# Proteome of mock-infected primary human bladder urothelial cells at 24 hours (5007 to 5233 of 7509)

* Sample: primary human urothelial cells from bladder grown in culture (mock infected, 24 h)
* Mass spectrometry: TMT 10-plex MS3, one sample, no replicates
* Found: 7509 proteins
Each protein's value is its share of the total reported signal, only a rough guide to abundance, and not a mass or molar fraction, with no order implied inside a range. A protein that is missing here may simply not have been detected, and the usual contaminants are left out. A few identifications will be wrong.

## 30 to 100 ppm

| symbol | accession |
| --- | --- |
| ABCC3 | O15438 |
| ABL1 | P00519 |
| ACOT2 | P49753 |
| ADPGK | Q9BRR6 |
| AOX1 | Q06278 |
| AP4M1 | C9JC87 |
| APOE | P02649 |
| APOO | Q9BUR5 |
| ARFRP1 | Q13795 |
| ARMH3 | Q5T2E6 |
| ATG4A | Q8WYN0 |
| ATG9A | Q7Z3C6 |
| ATP13A2 | Q9NQ11 |
| ATP6V0A2 | Q9Y487 |
| BARD1 | Q99728 |
| BCS1L | Q9Y276 |
| BDH2 | Q9BUT1 |
| BOLA1 | Q9Y3E2 |
| BORCS6 | Q96GS4 |
| BRIP1 | Q9BX63 |
| BUD23 | O43709 |
| C8orf33 | Q9H7E9 |
| CAP2 | P40123 |
| CARNMT1 | Q8N4J0 |
| CDC26 | Q8NHZ8 |
| CDCA5 | B5MBX0 |
| CEACAM1 | P13688 |
| CEP43 | O95684 |
| CETN3 | E5RJF8 |
| CFL2 | Q9Y281 |
| CHDH | Q8NE62 |
| CHSY1 | Q86X52 |
| CLCN3 | P51790 |
| CLIP4 | Q8N3C7 |
| COA6 | Q5JTJ3 |
| COL7A1 | Q02388 |
| COQ6 | Q9Y2Z9 |
| COX7A2L | O14548 |
| CPSF4 | O95639 |
| CRELD1 | Q96HD1 |
| CTBS | Q01459 |
| CTU2 | H3BSW6 |
| CYP27A1 | Q02318 |
| DCLK1 | O15075 |
| DCN | P07585 |
| DDX19A | Q9NUU7 |
| DHODH | Q02127 |
| DMD | P11532 |
| DUSP11 | O75319 |
| DYNLRB1 | B1AKR6 |
| DYRK1A | Q13627 |
| EDEM3 | Q9BZQ6 |
| EMSY | Q7Z589 |
| EPHB3 | P54753 |
| ETV6 | P41212 |
| FADS3 | Q9Y5Q0 |
| FAF2 | Q96CS3 |
| FCHSD1 | Q86WN1 |
| FEZ2 | Q9UHY8 |
| FGFR1OP2 | Q9NVK5 |
| FIS1 | Q9Y3D6 |
| FKBP14 | Q9NWM8 |
| FMNL1 | O95466 |
| FOXO1 | Q12778 |
| FOXO3 | O43524 |
| FRA10AC1 | Q70Z53 |
| GALNT11 | Q8NCW6 |
| GEMIN8 | Q9NWZ8 |
| GINS3 | Q9BRX5 |
| GINS4 | Q9BRT9 |
| GNAI3 | P08754 |
| GNG5 | P63218 |
| GPATCH11 | Q8N954 |
| GPBP1 | D4PHA4 |
| GPD1 | P21695 |
| GPSM1 | Q86YR5 |
| GSDMD | G3V1A6 |
| GSPT2 | Q8IYD1 |
| GTF2H2 | Q13888 |
| HAUS2 | Q9NVX0 |
| HAUS7 | Q99871 |
| HDHD2 | Q9H0R4 |
| HEATR5A | F5H619 |
| HPF1 | Q9NWY4 |
| IFFO1 | Q0D2I5 |
| IFIT1 | P09914 |
| INPP5F | Q9Y2H2 |
| IQSEC2 | Q5JU85 |
| ITM2B | Q9Y287 |
| KATNAL1 | Q9BW62 |
| KMT2C | Q8NEZ4 |
| KMT2D | O14686 |
| KSR1 | Q8IVT5 |
| L2HGDH | Q9H9P8 |
| LIN7C | Q9NUP9 |
| LOXL2 | Q9Y4K0 |
| LSM1 | O15116 |
| LSM4 | Q9Y4Z0 |
| LTBP4 | Q8N2S1 |
| LYST | Q99698 |
| MACROD1 | Q9BQ69 |
| MAPK8IP3 | Q9UPT6 |
| MAPKAP1 | Q9BPZ7 |
| MBD4 | O95243 |
| MEN1 | O00255 |
| METTL13 | Q8N6R0 |
| MLLT1 | Q03111 |
| MLPH | Q9BV36 |
| MORF4L2 | Q15014 |
| MRPL14 | Q6P1L8 |
| MTG2 | Q9H4K7 |
| MTRR | Q9UBK8 |
| NADSYN1 | Q6IA69 |
| NAXD | Q8IW45 |
| NCKIPSD | Q9NZQ3 |
| NDEL1 | Q9GZM8 |
| NDUFAF4 | Q9P032 |
| NEFH | P12036 |
| NEPRO | Q6NW34 |
| NFAT5 | O94916 |
| NFATC3 | Q12968 |
| NFYC | Q13952 |
| NID1 | P14543 |
| NR3C1 | P04150 |
| NRBP2 | Q9NSY0 |
| NT5C3B | Q969T7 |
| NTAN1 | Q96AB6 |
| OAS1 | P00973 |
| PABIR2 | Q7Z309 |
| PAPOLG | Q9BWT3 |
| PCBD1 | P61457 |
| PCDH1 | Q08174 |
| PEA15 | Q15121 |
| PHKA2 | P46019 |
| PHRF1 | Q9P1Y6 |
| PIBF1 | Q8WXW3 |
| PIEZO1 | Q92508 |
| PIGN | O95427 |
| PIGS | Q96S52 |
| PLXNA2 | O75051 |
| PNPLA8 | Q9NP80 |
| POGLUT3 | Q7Z4H8 |
| POLB | P06746 |
| POLD2 | P49005 |
| POLE4 | Q9NR33 |
| POLG | P54098 |
| POLR1F | Q3B726 |
| POMP | Q9Y244 |
| PRKAR2B | P31323 |
| PTPRJ | Q12913 |
| RAB3C | Q96E17 |
| RAB4A | P20338 |
| RALGAPA2 | Q2PPJ7 |
| RAPGEF2 | Q9Y4G8 |
| RBFOX2 | O43251 |
| RBL2 | Q08999 |
| RBM15B | Q8NDT2 |
| RFX5 | P48382 |
| RHOB | P62745 |
| RIMOC1 | A6NDU8 |
| RNF10 | Q8N5U6 |
| RNGTT | O60942 |
| RPP21 | Q9H633 |
| RRM2B | Q7LG56 |
| RRN3 | Q9NYV6 |
| RTN4IP1 | Q8WWV3 |
| S100A13 | Q99584 |
| SENP6 | Q9GZR1 |
| SESN2 | P58004 |
| SGTB | Q96EQ0 |
| SINHCAF | Q9NP50 |
| SLC25A11 | Q02978 |
| SLC25A15 | Q9Y619 |
| SLC25A40 | Q8TBP6 |
| SLC4A2 | P04920 |
| SNRPC | P09234 |
| SOS2 | Q07890 |
| SPATA20 | Q8TB22 |
| SRD5A3 | Q9H8P0 |
| SRR | Q9GZT4 |
| SZT2 | Q5T011 |
| TACO1 | Q9BSH4 |
| TAF2 | Q6P1X5 |
| TAF6L | Q9Y6J9 |
| TANGO6 | Q9C0B7 |
| TBC1D20 | Q96BZ9 |
| TBL1X | O60907 |
| TEFM | Q96QE5 |
| TENM4 | Q6N022 |
| TEX264 | Q9Y6I9 |
| THOC7 | Q6I9Y2 |
| THTPA | Q9BU02 |
| TMCC3 | Q9ULS5 |
| TMED5 | Q9Y3A6 |
| TMEM30A | Q9NV96 |
| TMLHE | Q9NVH6 |
| TNFRSF10D | Q9UBN6 |
| TNK1 | Q13470 |
| TNKS2 | Q9H2K2 |
| TOM1 | O60784 |
| TOMM22 | Q9NS69 |
| TP53 | P04637 |
| TRAPPC14 | Q8WVR3 |
| TSTD2 | Q5T7W7 |
| TTC9C | Q8N5M4 |
| TTF1 | Q15361 |
| TXNRD3 | H0YBQ0 |
| TYW5 | A2RUC4 |
| UAP1L1 | Q3KQV9 |
| UBE2G2 | P60604 |
| UBQLN1 | Q9UMX0 |
| ULK1 | O75385 |
| UQCRH | P07919 |
| USP40 | Q9NVE5 |
| VAMP7 | P51809 |
| VEZF1 | Q14119 |
| VPS37C | A5D8V6 |
| WARS2 | Q9UGM6 |
| WBP4 | O75554 |
| WDR13 | Q9H1Z4 |
| WDR59 | Q6PJI9 |
| ZC3HC1 | Q86WB0 |
| ZCCHC3 | Q9NUD5 |
| ZHX3 | Q9H4I2 |
| ZNF24 | P17028 |
| ZNF574 | Q6ZN55 |
| ZNG1E | Q5RIA9 |